CELE_Y45F10D.4 – NIF system FeS cluster assembly NifU N-terminal domain-containing protein in Caenorhabditis elegans

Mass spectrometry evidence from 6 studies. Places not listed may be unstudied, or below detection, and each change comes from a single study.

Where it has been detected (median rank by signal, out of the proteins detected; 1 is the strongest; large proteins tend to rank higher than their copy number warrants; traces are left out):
• whole organism: #2000 of 4100 (2 studies, 1600 to 2400)
• young adult: #2500 of 5400 (1 study)
• whole body: #2400 of 5100 (3 studies, 940 to 2600)